Evi5 – Ecotropic viral integration site 5 protein, Mus musculus [P97366]

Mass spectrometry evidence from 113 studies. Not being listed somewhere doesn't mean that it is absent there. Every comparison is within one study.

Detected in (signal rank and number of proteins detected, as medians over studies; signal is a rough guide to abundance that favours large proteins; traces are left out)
  peritoneal macrophages: no. 1800 of 6800 (1 study)
  liver sinusoidal endothelial cells: no. 2300 of 6500 (1 study)
  glomeruli: no. 3300 of 9700 (1 study)
  retina: no. 2900 of 7300 (1 study)
  podocytes: no. 3100 of 7400 (1 study)
  peritoneal exudate cells: no. 2500 of 4700 (1 study)
  hepatocytes: no. 3300 of 7700 (2 studies, 2000 to 4600)
  liver: no. 2900 of 5800 (33 studies, middle half 2300 to 3500)
  bone marrow-derived macrophages: no. 3600 of 7800 (1 study)
  NIH-3T3 cells: no. 3300 of 6200 (2 studies, 2600 to 4000)
  cortical astrocytes: no. 3400 of 6500 (1 study)
  sciatic nerve: no. 3700 of 7000 (3 studies, 3300 to 4300)
  kidney tubules: no. 3400 of 6100 (2 studies)
  Hepa 1-6 cells: no. 3900 of 7800 (1 study)
  cultured hippocampal neurons: no. 3000 of 4400 (1 study)
  cerebral cortex: no. 3900 of 7600 (2 studies, 3700 to 4100)
  peritoneal mast cells: no. 3100 of 4700 (1 study)
  striatum: no. 4000 of 7800 (3 studies, 3400 to 4600)
  mini-oocytes: no. 3600 of 6000 (1 study)
  kidney: no. 3800 of 6700 (6 studies, 2700 to 4500)
  hippocampus: no. 3800 of 6500 (3 studies, 360 to 4800)
  embryonic fibroblasts: no. 3900 of 6700 (5 studies, 3300 to 4800)
  large intestine: no. 4200 of 7300 (1 study)
  cortical neurons: no. 4400 of 7700 (2 studies, 4300 to 4600)
  B16-F10 cells: no. 4400 of 7400 (1 study)
  C2C12 cells: no. 4300 of 7200 (1 study)
  brain: no. 4500 of 7500 (7 studies, 3000 to 5900)
  lung: no. 4600 of 7900 (4 studies, 3700 to 5800)
  colon epithelial cells: no. 4600 of 7700 (1 study)
  thalamus: no. 5000 of 8800 (1 study)
  NSC-34 cells: no. 4200 of 6300 (1 study)
  diaphragm: no. 4200 of 6100 (1 study)
  ML-1 cells: no. 4600 of 7000 (1 study)
  prefrontal cortex: no. 4400 of 6400 (1 study)
  subcutaneous adipose tissue: no. 5200 of 8700 (1 study)
  CD8+ T cells: no. 4900 of 7700 (1 study)
  spinal cord stem cell cultures: no. 4900 of 7700 (1 study)
  fibroblasts: no. 5000 of 7900 (1 study)
  visceral adipose tissue: no. 5300 of 8700 (1 study)
  embryonic stem cells: no. 4900 of 7200 (5 studies, 1100 to 5000)
  Neuro-2a cells: no. 4900 of 7200 (2 studies, 4800 to 5100)
  stomach: no. 4900 of 7100 (1 study)
  anterior presomitic mesoderm: no. 5200 of 7800 (1 study)
  dorsal root ganglion: no. 5500 of 8800 (2 studies, 5400 to 5600)
  embryo head: no. 5100 of 7400 (1 study)
  posterior presomitic mesoderm: no. 5200 of 7800 (1 study)
  kidney glomerulus: no. 5600 of 8800 (1 study)
  somites: no. 5300 of 7800 (1 study)
  thoracic aorta: no. 5300 of 7900 (1 study)
  hepatoma cells: no. 5600 of 8600 (1 study)
  testis: no. 6400 of 9600 (2 studies, 5800 to 7000)
  primary neurons: no. 6400 of 9200 (1 study)

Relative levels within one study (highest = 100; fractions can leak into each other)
  liver 100, brain 62, kidney 54

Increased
  30% caloric restriction vs ad libitum feeding, both with vehicle [kidney of adult male C57Bl6 mice]: quantified only in restriction + vehicle (n=5)
  Apc/Smad4 intestinal cancer cachexia vs wild-type littermates, females [liver of C57BL/6N-background mice]: 1.6× (n=2)
  hepatocyte Tsc1 knockout with RagA GTP vs wild type [livers of adult female mice after 24 h fasting]: 1.4× (n=4)
  IL-4 vs untreated [cultured primary mouse mast cells]: 1.6× (n=4)
  4F mini-oocytes (day 21) vs in vivo fully grown oocytes [oocyte-like cells (mini-oocytes) induced in culture from mouse embryonic stem cells vs fully grown oocytes collected from ovaries of mice]: 2.7× (n=3)
  8F mini-oocytes (day 21) vs in vivo fully grown oocytes [oocyte-like cells (mini-oocytes) induced in culture from mouse embryonic stem cells vs fully grown oocytes collected from ovaries of mice]: 2.1× (n=3)

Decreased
  CRM12 C. rodentium-attached cells (6 dpi) vs uninfected [EpCAM+ colonic epithelial cells sorted from distal colon of C57BL/6 mice]: 1.4× (n=3)
  Ndufs4 knockout vs non-targeting control [allograft tumors of mouse melanoma cells grown in C57BL/6 mice]: 1.6× (n=4)
  APP NL-G-F knock-in vs wild type, 12 months old [CD11b-positive microglia isolated from cerebrum of mice]: 2× (n=3)

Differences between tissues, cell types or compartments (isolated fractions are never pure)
  kidney vs liver, ZT4 [Mus musculus nuclear extract]: 2.7× lower (n=3)
  kidney vs liver, ZT7 [Mus musculus nuclear extract]: 1.5× lower (n=3)
  liver vs brain [Mus musculus]: 1.6× higher (n=2)
  liver vs brain [Mus musculus]: 1.5× higher (n=2)
  lung vs liver, ZT7 [Mus musculus nuclear extract]: 2.6× lower (n=3)

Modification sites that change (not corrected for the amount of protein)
  S689 phosphorylation (P97366): chronic insulin vs untreated, both insulin-stimulated [mouse 3T3-L1 adipocytes differentiated in culture]: 2.4× lower (n=4)
  S689 phosphorylation (P97366): dexamethasone vs untreated, both insulin-stimulated [mouse 3T3-L1 adipocytes differentiated in culture]: 2.4× higher (n=4)
  S689 phosphorylation (P97366): antimycin A vs untreated, both insulin-stimulated [mouse 3T3-L1 adipocytes differentiated in culture]: 3.5× higher (n=4)
  S689 phosphorylation (P97366): dexamethasone vs untreated, both unstimulated [mouse 3T3-L1 adipocytes differentiated in culture]: 1.7× higher (n=4)
  S689 phosphorylation (P97366): antimycin A vs untreated, both unstimulated [mouse 3T3-L1 adipocytes differentiated in culture]: 3× higher (n=4)
  S74 phosphorylation (P97366): BCNU and auranofin (2 h) vs untreated, both stimulated with insulin [3T3-L1 adipocytes differentiated in culture from fibroblasts]: 1.9× higher (n=4)